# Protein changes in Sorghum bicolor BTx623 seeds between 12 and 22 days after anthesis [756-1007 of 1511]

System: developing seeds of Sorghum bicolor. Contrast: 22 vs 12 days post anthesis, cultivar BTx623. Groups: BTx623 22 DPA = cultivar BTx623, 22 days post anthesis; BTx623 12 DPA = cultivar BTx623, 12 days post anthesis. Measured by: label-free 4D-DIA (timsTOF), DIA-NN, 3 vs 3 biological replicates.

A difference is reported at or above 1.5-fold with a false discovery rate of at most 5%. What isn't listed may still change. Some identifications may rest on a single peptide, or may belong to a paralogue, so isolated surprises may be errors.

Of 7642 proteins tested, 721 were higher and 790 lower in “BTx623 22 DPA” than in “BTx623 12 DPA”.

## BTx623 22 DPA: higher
gene_name	protein_id	description	fold_change	same_direction_in
SORBI_3009G169000	C5YZE5	pyruvate decarboxylase	2.1×	3/3
SORBI_3010G068300	C5Z5V5	Glycosyltransferase	2.1×	3/3
SORBI_3010G136300	A0A194YJ10	Uncharacterized protein	2.1×	3/3
SORBI_3010G227400	A0A1W0VUE2	alpha-glucosidase	2.1×	3/3
SORBI_3009G033500	C5YZJ3	Peroxidase	2.1×	3/3
SORBI_3001G371900	A0A1B6QN96	Superoxide dismutase [Cu-Zn]	2.1×	3/3
SORBI_3003G126800	C5XGM0	Cysteine proteinase inhibitor	2.1×	3/3
SCL25A	C5WYN3	Arginine/serine-rich splicing factor SCL25A transcript I	2.1×	3/3
SORBI_3008G088857	A0A1Z5R5I1	Amidohydrolase-related domain-containing protein	2.1×	3/3
SORBI_3009G040500	A0A1B6P6H2	Ribosome biogenesis protein NOP53	2.1×	2/2
19akb3	A9XEC1	19kD-like alpha kafirin B3	2.1×	3/3
SORBI_3007G025400	A0A1B6PF41	glyceraldehyde-3-phosphate dehydrogenase (phosphorylating)	2.1×	3/3
SORBI_3009G017000	A0A1Z5R1G3	DUF674 domain-containing protein	2.1×	3/3
SORBI_3007G203700	C5YIL0	Association with the SNF1 complex (ASC) domain-containing protein	2.1×	3/3
SORBI_3003G400400	C5XG67	Cystatin domain-containing protein	2.1×	3/3
SORBI_3006G078500	C5YGE3	Uncharacterized protein	2.1×	3/3
SORBI_3009G114000	A0A1B6P895	4-hydroxy-7-methoxy-3-oxo-3,4-dihydro-2H-1,4-benzoxazin-2-yl glucosidebeta-D-glucosidase	2.1×	3/3
SORBI_3008G160700	A0A1Z5R7X6	Methylcrotonoyl-CoA carboxylase subunit alpha, mitochondrial	2.1×	3/3
SORBI_3007G069000	A0A1B6PG37	lactoylglutathione lyase	2×	3/3
SORBI_3004G074300	C5XX31	Biogenesis of lysosome-related organelles complex 1 subunit 2	2×	3/3
SORBI_3002G189700	A0A1B6QC96	Nucleobase-ascorbate transporter 6	2×	3/3
SORBI_3001G046400	C5WW49	DUF642 domain-containing protein	2×	3/3
SORBI_3003G230700	A0A1B6Q4U4	CBS domain-containing protein	2×	3/3
SORBI_3004G058600	A0A194YMX1	Succinate-semialdehyde dehydrogenase	2×	3/3
SORBI_3002G312900	C5X9C8	protein-serine/threonine phosphatase	2×	3/3
SORBI_3001G277800	C5WPZ4	Uncharacterized protein	2×	3/3
SORBI_3004G259000	C5XZU7	Calponin-homology (CH) domain-containing protein	2×	3/3
SORBI_3004G341800	C5XVT5	PPPDE domain-containing protein	2×	3/3
SORBI_3001G324700	A0A1Z5S8P9	Cystatin domain-containing protein	2×	3/3
SORBI_3006G243200	C5Y9E4	beta-aspartyl-peptidase	2×	3/3
SORBI_3002G215800	A0A1B6QCR4	Copper transport protein	2×	3/3
SORBI_3003G070700	C5XPZ5	Uncharacterized protein	2×	3/3
SORBI_3004G266000	C5Y0A3	UspA domain-containing protein	2×	3/3
SORBI_3002G302300	C5X8J7	Cysteine proteinase	2×	3/3
SORBI_3010G189700	C5Z5S4	Peptidase A1 domain-containing protein	2×	3/3
SORBI_3001G227800	C5WZE8	2-oxoadipate dioxygenase/decarboxylase	2×	3/3
SORBI_3007G140200	A0A1Z5R9S8	Lipocalin/cytosolic fatty-acid binding domain-containing protein	2×	3/3
SORBI_3009G069800	C5YUA1	Phosphotransferase	2×	3/3
SORBI_3008G179500	C5YSH7	HMA domain-containing protein	2×	3/3
SORBI_3003G321000	C5XMB9	AB hydrolase-1 domain-containing protein	2×	3/3
SORBI_3004G034000	A0A194YMK8	AMP-activated protein kinase glycogen-binding domain-containing protein	2×	3/3
SORBI_3003G438200	C5XJ85	Longin domain-containing protein	2×	3/3
SORBI_3004G139700	A0A194YQQ7	Uncharacterized protein	2×	3/3
SORBI_3003G035900	C5XLZ8	TauD/TfdA-like domain-containing protein	2×	3/3
SORBI_3001G058300	C5WX83	Cell wall hydroxyproline-rich glycoprotein	2×	3/3
SORBI_3006G241800	A0A1B6PNM5	Protein kinase domain-containing protein	2×	3/3
SORBI_3003G302466	A0A1W0VZP6	DOG1 domain-containing protein	2×	3/3
SORBI_3001G525400	C5X025	Malectin-like domain-containing protein	2×	3/3
SORBI_3003G017700	A0A1W0VVD9	DJ-1/PfpI domain-containing protein	2×	3/3
SORBI_3004G229300	C5XYB4	Phi-1-like phosphate-induced protein	2×	3/3
SORBI_3006G261200	A0A1B6PNZ9	Myb-like domain-containing protein	2×	3/3
SORBI_3006G186800	A0A109ND81	polyprenal reductase	2×	3/3
SORBI_3010G221800	A0A194YKQ5	Phosphoglycerate kinase	2×	3/3
SORBI_3002G286700	C5X708	LysM domain-containing protein	2×	3/3
SORBI_3010G231900	C5Z861	Phytocyanin domain-containing protein	2×	3/3
SORBI_3007G090463	A0A1Z5R8U6	Xyloglucan endotransglucosylase/hydrolase	2×	3/3
SORBI_3008G135600	C5YPY7	Osmotin-like protein	1.9×	3/3
SORBI_3010G031100	C5Z3T4	Early nodulin	1.9×	3/3
SORBI_3008G135300	C5YPY2	Osmotin-like protein	1.9×	3/3
SORBI_3002G379000	A0A1B6QFL9	Cytochrome c oxidase subunit	1.9×	3/3
SORBI_3003G018800	C5XL24	Uncharacterized protein	1.9×	3/3
SORBI_3006G043600	A0A1B6PK40	Uncharacterized protein	1.9×	3/3
SORBI_3001G403600	C5WNG3	DUF538 family protein	1.9×	3/3
SORBI_3002G207300	C5XCZ5	Senescence-associated protein	1.9×	3/3
SORBI_3002G088000	C5X1Y8	Glycosyltransferase	1.9×	3/3
SORBI_3003G429200	C5XIG6	NAD(P)H dehydrogenase (quinone)	1.9×	3/3
SORBI_3001G505100	C5WXY9	Tonoplast intrinsic protein	1.9×	3/3
SORBI_3003G327300	A0A1B6Q6M1	Uncharacterized protein	1.9×	3/3
SORBI_3008G186200	A0A1B6PEI8	malate dehydrogenase	1.9×	3/3
SORBI_3010G153900	A0A194YJG7	PABS domain-containing protein	1.9×	3/3
SORBI_3001G509300	C5WYW1	Uncharacterized protein	1.9×	3/3
SORBI_3003G148800	A0A1W0VXD8	Dihydrolipoamide acetyltransferase component of pyruvate dehydrogenase complex	1.9×	3/3
SORBI_3002G091800	A0A1B6QA48	Uncharacterized protein	1.9×	3/3
SORBI_3004G290100	A0A194YS45	Glutathione peroxidase	1.9×	3/3
SORBI_3008G010800	C5YQ78	Long-chain-fatty-acid--CoA ligase	1.9×	3/3
SORBI_3004G180500	A0A194YQC6	NADH:flavin oxidoreductase/NADH oxidase N-terminal domain-containing protein	1.9×	3/3
SORBI_3001G349800	A0A1B6QMR6	Phospholipase D	1.9×	3/3
SORBI_3007G169200	C5YN75	EF-hand domain-containing protein	1.9×	3/3
SORBI_3007G164000	C5YMS9	ABC transporter domain-containing protein	1.9×	3/3
SORBI_3005G170100	C5Y5E3	Uncharacterized protein	1.9×	3/3
SORBI_3003G306600	C5XKW6	Formamidase	1.9×	3/3
SORBI_3001G508200	A0A1Z5SBX3	Uncharacterized protein	1.9×	3/3
SORBI_3007G187800	C5YHM3	MtN19-like protein	1.9×	3/3
SORBI_3007G155900	A0A1Z5RA32	BZIP domain-containing protein	1.9×	3/3
SORBI_3001G488200	A0A1B6QQ80	alanine--glyoxylate transaminase	1.9×	3/3
SORBI_3006G108832	A0A1Z5RDD1	GTD-binding domain-containing protein	1.9×	3/3
SORBI_3008G030900	C5YRL2	Non-specific lipid-transfer protein	1.9×	3/3
SORBI_3003G153500	A0A1B6Q3D0	Alpha-L-fucosidase 2	1.9×	3/3
SORBI_3004G051700	C5XVH7	Ubiquitin thioesterase OTU	1.9×	3/3
SORBI_3006G015800	A0A1B6PJH1	Glycosyl hydrolase family 13 catalytic domain-containing protein	1.9×	3/3
SORBI_3009G250500	A0A1B6PAA0	Uncharacterized protein	1.9×	3/3
SORBI_3010G155600	C5Z3P7	DJ-1/PfpI domain-containing protein	1.9×	3/3
SORBI_3007G192200	C5YHR7	Bifunctional inhibitor/plant lipid transfer protein/seed storage helical domain-containing protein	1.9×	3/3
SORBI_3003G338801	A0A1W0W071	Expansin	1.9×	3/3
SORBI_3003G288000	C5XJ52	Glycosyltransferase	1.9×	3/3
SORBI_3003G230900	P93776	Flavanone 4-reductase	1.9×	2/2
SORBI_3008G082900	C5YTZ7	HIT domain-containing protein	1.8×	3/3
SORBI_3003G116700	C5XFU9	soluble epoxide hydrolase	1.8×	3/3
SORBI_3006G081200	C5YGH7	Phosphatidylinositol-specific phospholipase C X domain-containing protein	1.8×	3/3
SORBI_3003G310600	A0A1B6Q6B4	Mitochondrial glycoprotein	1.8×	3/3
SORBI_3008G052200	C5YSN7	Beta-galactosidase	1.8×	3/3
SORBI_3001G069800	C5WZ25	Tubulin beta chain	1.8×	3/3
SORBI_3003G427300	C5XHW8	Uridine 5'-monophosphate synthase	1.8×	3/3
SORBI_3002G279000	C5X6V1	Proteasome subunit alpha type	1.8×	3/3
SORBI_3004G265000	C5Y093	Formate dehydrogenase, mitochondrial	1.8×	3/3
SORBI_3002G090200	C5X214	CMP/dCMP-type deaminase domain-containing protein	1.8×	3/3
SORBI_3001G217600	C5WYD8	Uncharacterized protein	1.8×	3/3
SORBI_3003G062200	A0A1W0VVY6	DOG1 domain-containing protein	1.8×	3/3
SORBI_3002G293300	C5X7S2	PB1 domain-containing protein	1.8×	3/3
SORBI_3010G262300	C5Z1S7	DUF1640 domain-containing protein	1.8×	3/3
SORBI_3007G069200	A0A1B6PG41	Lactoylglutathione lyase	1.8×	3/3
SORBI_3002G055600	C5XB38	GH18 domain-containing protein	1.8×	3/3
SORBI_3006G141700	C5YBX1	Glutaredoxin domain-containing protein	1.8×	3/3
SCL25B	C5X386	Arginine/serine-rich splicing factor SCL25B transcript I	1.8×	3/3
SORBI_3004G317300	C5XTK8	Uncharacterized protein	1.8×	3/3
SORBI_3002G332200	A0A1B6QEU1	PI31 proteasome regulator N-terminal domain-containing protein	1.8×	3/3
SORBI_3003G421800	A0A1W0W1C8	Calcineurin-like phosphoesterase domain-containing protein	1.8×	3/3
SORBI_3003G345500	C5XP08	Ureidoglycolate hydrolase	1.8×	3/3
SORBI_3006G073900	A0A1B6PKS4	HVA22-like protein	1.8×	3/3
SORBI_3002G419800	C5X5N5	Mediator of RNA polymerase II transcription subunit 33A	1.8×	3/3
SORBI_3007G145100	A0A1Z5R9Z2	Uncharacterized protein	1.8×	3/3
SORBI_3009G066900	C5YU66	Uncharacterized protein	1.8×	3/3
SORBI_3002G043400	A0A1B6Q975	Uncharacterized protein	1.8×	3/3
SORBI_3008G061100	C5YT69	Cx9C motif-containing protein 4	1.8×	3/3
SORBI_3009G156200	C5YYU1	CBM20 domain-containing protein	1.8×	3/3
SORBI_3002G351300	C5XCE0	Vacuolar protein sorting-associated protein 62	1.8×	3/3

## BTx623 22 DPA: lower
symbol	accession	protein	fold_change	same_direction_in
SORBI_3009G143100	C5YY74	Cytochrome b6-f complex iron-sulfur subunit, chloroplastic	2.1×	3/3
rpl32	A1E9X2	Large ribosomal subunit protein bL32c	2.1×	2/2
SORBI_3008G139900	A0A1B6PDK7	Uncharacterized protein	2.1×	3/3
SORBI_3003G393200	C5XFH0	Hydroxyproline O-arabinosyltransferase-like domain-containing protein	2.1×	2/2
SORBI_3006G116000	C5YAC3	glycerophosphodiester phosphodiesterase	2.1×	3/3
SORBI_3003G303900	A0A1B6Q680	4-coumarate--CoA ligase	2.1×	3/3
SORBI_3007G011800	C5YLX3	KHDC4/BBP-like KH-domain type I domain-containing protein	2.1×	3/3
SORBI_3004G105200	A0A194YNW8	Peroxidase	2.1×	3/3
SORBI_3008G131200	C5YPU7	Uncharacterized protein	2.1×	3/3
SORBI_3001G391900	C5X1V6	NIF system FeS cluster assembly NifU C-terminal domain-containing protein	2.1×	3/3
SORBI_3001G395300	C5WMG5	ATP-dependent Clp protease proteolytic subunit	2.1×	3/3
SORBI_3002G312700	C5X9C6	Filament-like plant protein 3	2.1×	2/2
SORBI_3005G228600	C5Y8K5	OBG-type G domain-containing protein	2.1×	2/2
SORBI_3007G166300	C5YMV5	malate dehydrogenase (NADP(+))	2.1×	3/3
SORBI_3006G270400	C5YAL9	Choline transporter-like protein	2×	3/3
SORBI_3010G219500	A0A1W0VUA2	peptidylprolyl isomerase	2×	3/3
SORBI_3001G191300	C5WVA9	Uncharacterized protein	2×	3/3
SORBI_3005G222200	C5Y8E8	ATP citrate synthase	2×	3/3
atpE	A1E9T0	ATP synthase epsilon chain, chloroplastic	2×	3/3
rps7-A	A1E9W9	Small ribosomal subunit protein uS7cz/uS7cy	2×	3/3
SORBI_3001G329800	C5WVL6	Allene oxide cyclase, chloroplastic	2×	3/3
SORBI_3003G256200	C5XGP6	Small ribosomal subunit protein bS20c	2×	3/3
SORBI_3006G086700	A0A1B6PL06	RING-type E3 ubiquitin transferase	2×	3/3
SORBI_3004G355500	C5XWP7	Replication protein A C-terminal domain-containing protein	2×	3/3
SORBI_3005G131900	C5Y390	BHLH domain-containing protein	2×	3/3
SORBI_3009G057200	A0A1B6P6Z1	Uncharacterized protein	2×	3/3
SORBI_3003G106500	C5XF29	Uncharacterized protein	2×	3/3
SORBI_3001G324600	C5WVG7	Cystatin domain-containing protein	2×	3/3
SORBI_3K031800	A0A109ND76	3'(2'),5'-bisphosphate nucleotidase	2×	3/3
SORBI_3008G066100	C5YTC0	NAD-dependent epimerase/dehydratase domain-containing protein	2×	3/3
SORBI_3002G339200	A0A1W0W709	Chlorophyll a-b binding protein, chloroplastic	2×	3/3
SORBI_3008G012000	A0A1B6PB69	Knottin scorpion toxin-like domain-containing protein	2×	3/3
SORBI_3009G034700	A0A1B6P6G7	Aspartic proteinase	2×	3/3
SORBI_3002G240700	A0A1B6QD63	Subtilisin-like protease	2×	2/2
SORBI_3002G328300	C5XAS4	X8 domain-containing protein	2×	3/3
SORBI_3004G017400	C5XSZ1	Actin-binding transcription modulator	2×	3/3
SORBI_3007G068300	C5YIC3	Tyrosinase copper-binding domain-containing protein	2×	3/3
SORBI_3003G013700	C5XKC8	Uncharacterized protein	2×	3/3
SORBI_3001G247700	A0A1Z5S770	3-ketoacyl-CoA synthase	2×	2/2
SORBI_3002G401000	C5X414	Uncharacterized protein	2×	3/3
SORBI_3003G227800	A0A1B6Q4T9	Cytochrome P450	2×	3/3
SORBI_3006G208800	A0A1B6PN10	YTH domain-containing family protein	2×	3/3
SORBI_3010G129300	A0A194YIU7	Peptidase A1 domain-containing protein	2×	3/3
SORBI_3006G103900	A0A1Z5RDB2	PLAT domain-containing protein	2×	3/3
SORBI_3002G158300	C5X8C2	Serine/threonine-protein kinase BSK1-like TPR repeats domain-containing protein	2×	3/3
SORBI_3004G319800	C5XTN5	20 kDa chaperonin, chloroplastic	2×	3/3
SORBI_3001G410200	C5WNL8	L-ascorbate peroxidase	2×	3/3
ycf3	A1E9S5	Photosystem I assembly protein Ycf3	2×	3/3
SORBI_3001G188000	C5WV77	Methyltransferase FkbM domain-containing protein	2×	3/3
psbA	A1E9Q4	Photosystem II protein D1	2×	3/3
SORBI_3007G173300	A0A1Z5RAY3	rhamnogalacturonan endolyase	2×	3/3
SORBI_3010G261200	A0A1W0VUZ9	Bifunctional inhibitor/plant lipid transfer protein/seed storage helical domain-containing protein	2×	3/3
SORBI_3004G228000	A0A1Z5RNU6	DUF1771 domain-containing protein	2×	2/2
SORBI_3008G067000	A0A1Z5R584	t-SNARE coiled-coil homology domain-containing protein	2×	3/3
SORBI_3005G221200	A0A1Z5RKE8	Knottin scorpion toxin-like domain-containing protein	2×	3/3
SORBI_3007G068500	C5YIC4	Tyrosinase copper-binding domain-containing protein	2×	3/3
SORBI_3006G142700	C5YBY3	Vacuolar ATPase assembly protein VMA22	2×	3/3
SORBI_3006G228000	C5YGM9	Uncharacterized protein	2×	3/3
rpl14	A1E9W1	Large ribosomal subunit protein uL14c	2×	3/3
SORBI_3010G005000	C5Z263	Pectate lyase superfamily protein domain-containing protein	2×	3/3
SORBI_3001G203000	C5WWF4	Thylakoid lumenal 17.4 kDa protein, chloroplastic	2×	3/3
SORBI_3010G233800	C5Z876	KOW domain-containing protein	2×	3/3
SORBI_3001G482300	C5WVS4	3-ketoacyl-CoA synthase	2×	3/3
SORBI_3010G022900	A0A194YGY0	Uncharacterized protein	2×	3/3
SORBI_3002G138800	C5X6M4	Peptidyl-prolyl cis-trans isomerase	2×	3/3
SORBI_3007G213700	C5YJ49	alanine--glyoxylate transaminase	1.9×	3/3
SORBI_3001G289600	A0A1B6QLT1	BAH domain-containing protein	1.9×	3/3
SORBI_3001G240000	C5X0K4	Large ribosomal subunit protein bL28c	1.9×	3/3
SORBI_3004G251500	C5XZD9	Rhodanese domain-containing protein	1.9×	3/3
SORBI_3001G200800	C5WWD1	Bifunctional inhibitor/plant lipid transfer protein/seed storage helical domain-containing protein	1.9×	3/3
SORBI_3K041900	A0A109NDA6	COP1-interacting protein 7	1.9×	3/3
SORBI_3002G242000	C5X3S4	Photosystem I reaction center subunit V, chloroplastic	1.9×	3/3
SORBI_3003G402100	C5XG83	non-specific serine/threonine protein kinase	1.9×	3/3
SORBI_3001G077200	C5WZ94	NPH3 domain-containing protein	1.9×	3/3
rps3	A1E9W3	Small ribosomal subunit protein uS3c	1.9×	3/3
SORBI_3006G227200	A0A1B6PNE4	NAD-dependent epimerase/dehydratase domain-containing protein	1.9×	3/3
SORBI_3004G037200	C5XUJ6	Terpene cyclase/mutase family member	1.9×	3/3
SORBI_3005G064400	C5Y684	Peptidase A1 domain-containing protein	1.9×	3/3
SORBI_3010G245800	C5Z8S7	Peroxidase	1.9×	3/3
SORBI_3009G042200	C5Z012	PDZ domain-containing protein	1.9×	3/3
SORBI_3001G040000	A0A1Z5S4T6	Large ribosomal subunit protein bL17c	1.9×	3/3
SORBI_3010G005500	C5Z269	Ferredoxin--NADP reductase, chloroplastic	1.9×	3/3
SORBI_3002G029300	A0A1B6Q8Y1	PH domain-containing protein	1.9×	3/3
SORBI_3004G222000	C5XXV1	Uncharacterized protein	1.9×	3/3
SORBI_3002G276600	C5X689	Endoglucanase	1.9×	3/3
rps19	A1E9Q3	Small ribosomal subunit protein uS19c	1.9×	3/3
SORBI_3005G168700	A0A1B6PT04	3-ketoacyl-CoA synthase	1.9×	3/3
SORBI_3007G116700	A0A1B6PHC9	Enoyl reductase (ER) domain-containing protein	1.9×	3/3
SORBI_3004G256400	C5XZS5	Glycosyltransferase 7	1.9×	3/3
SORBI_3004G311100	C5XSW9	inorganic diphosphatase	1.9×	3/3
SORBI_3004G020300	C5XT25	Uncharacterized protein	1.9×	3/3
SORBI_3001G111500	A0A1Z5S590	Phytochrome	1.9×	3/3
SORBI_3001G453300	C5WSP9	Large ribosomal subunit protein uL15/eL18 domain-containing protein	1.9×	3/3
SORBI_3001G391400	C5X1V3	Small ribosomal subunit protein bS1c	1.9×	3/3
SORBI_3007G041200	C5YGV3	Cytochrome P450	1.9×	3/3
SORBI_3005G196400	A0A1B6PTK8	Knottins-like domain-containing protein	1.9×	3/3
SORBI_3006G058000	C5YF83	Carboxypeptidase	1.9×	3/3
SORBI_3003G409700	A0A1W0W174	Rieske domain-containing protein	1.9×	3/3
SORBI_3001G384600	C5X1P0	Endoglucanase	1.9×	3/3
SORBI_3002G353400	C5XCF7	Sugar phosphate transporter domain-containing protein	1.9×	3/3
atpI	A1E9R8	ATP synthase subunit a, chloroplastic	1.9×	3/3
SORBI_3001G142000	C5WQ96	Deoxyuridine 5'-triphosphate nucleotidohydrolase	1.9×	3/3
SORBI_3001G437801	A0A1Z5SAF1	glucan endo-1,3-beta-D-glucosidase	1.9×	3/3
SORBI_3004G175500	A0A194YQ83	L-ascorbate peroxidase	1.9×	3/3
SORBI_3002G172200	C5X9V5	non-specific serine/threonine protein kinase	1.9×	3/3
SORBI_3007G113900	A0A1B6PHB2	Reticulon-like protein	1.9×	3/3
SORBI_3009G161100	A0A1B6P9I7	NADP-dependent oxidoreductase domain-containing protein	1.9×	3/3
SORBI_3007G024100	A0A1Z5R8U8	Uncharacterized protein	1.9×	3/3
SORBI_3006G236700	C5Y8Z4	MDR-like ABC transporter	1.9×	3/3
SORBI_3003G150200	C5XIW4	Serine aminopeptidase S33 domain-containing protein	1.9×	3/3
SORBI_3003G085900	C5XQV7	Galactose mutarotase N-terminal barrel domain-containing protein	1.9×	3/3
SORBI_3008G030000	A0A1Z5R4G6	Elongation factor P	1.9×	3/3
SORBI_3001G161400	C5WS51	Uncharacterized protein	1.9×	3/3
SORBI_3002G268700	A0A1B6QDN8	Hydroxymethylglutaryl-CoA synthase	1.9×	3/3
psbH	A1E9V3	Photosystem II reaction center protein H	1.9×	3/3
SORBI_3001G103800	A0A1Z5S555	Lecithin-cholesterol acyltransferase-like 1	1.9×	3/3
GSTL1	A0A1B6QGB3		1.9×	3/3
SORBI_3004G171600	A0A1Z5RMY2	BHLH domain-containing protein	1.8×	3/3
SORBI_3006G105900	A0A1B6PLB3	Glyceraldehyde-3-phosphate dehydrogenase	1.8×	3/3
SORBI_3004G344100	C5XVV7	GDSL esterase/lipase	1.8×	3/3
SORBI_3010G220500	C5Z7M6	allantoate deiminase	1.8×	3/3
SORBI_3001G289400	A0A1B6QLQ8	AMMECR1 domain-containing protein	1.8×	3/3
SORBI_3001G458400	A0A1B6QPP7	Beta-glucosidase	1.8×	3/3
SORBI_3004G214000	C5XXM4	adenine phosphoribosyltransferase	1.8×	3/3
SORBI_3010G277300	A0A194YN00	Delta(24)-sterol reductase	1.8×	3/3
SORBI_3002G374400	A0A1B6QFJ9	Erect panicle 2 protein	1.8×	3/3